## Myosin-7 (MYH7), Sus scrofa [P79293]

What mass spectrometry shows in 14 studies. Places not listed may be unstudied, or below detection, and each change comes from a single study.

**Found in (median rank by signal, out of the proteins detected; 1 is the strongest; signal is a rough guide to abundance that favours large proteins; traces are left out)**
• left atrium | no. 1 of 5200 (1 study)
• right atrium | no. 1 of 5200 (1 study)
• right ventricle | no. 1 of 5000 (1 study)
• left ventricle | no. 1 of 5000 (1 study)
• heart | no. 1 of 1700 (3 studies, 1 to 24)
• heart | no. 1 of 1400 (1 study)
• heart left ventricle | no. 2 of 2400 (2 studies, 1 to 3)
• vocal fold | no. 4 of 1600 (1 study)
• skeletal muscle (thigh) | no. 5 of 1700 (1 study)
• skeletal muscle | no. 8 of 1800 (4 studies, 4 to 11)
• longissimus dorsi muscle | no. 15 of 5100 (1 study)
• skeletal muscle (upper arm) | no. 10 of 1600 (1 study)
• biceps femoris muscle | no. 18 of 910 (1 study)
• triceps brachii muscle | no. 23 of 950 (1 study)
• skeletal muscle | no. 29 of 780 (1 study)
• fermented sausage (Sus scrofa with Lactococcus lactis) | no. 62 of 1900 (1 study)

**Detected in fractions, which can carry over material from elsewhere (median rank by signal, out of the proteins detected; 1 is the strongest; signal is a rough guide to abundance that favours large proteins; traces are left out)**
• heart, extracellular matrix | no. 21 of 530 (1 study)

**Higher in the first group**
• 6 months vs 0 months old, large-body Lijiang pigs — longissimus dorsi muscle of large-body Lijiang pigs — 3.3x (n=3)
• storage at -2 C for 25 days vs fresh — exudate from pork longissimus lumborum muscle, peptides below 10 kDa — 3.4x (n=3)
• storage at 4 C for 15 days vs fresh — exudate from pork longissimus lumborum muscle, peptides below 10 kDa — 4.5x (n=3)

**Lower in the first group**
• Duchenne muscular dystrophy model (DMD exon 52 deletion) vs wild type — skeletal muscle (tibialis cranialis) of 3.5-month-old pigs — 4.3x (n=3)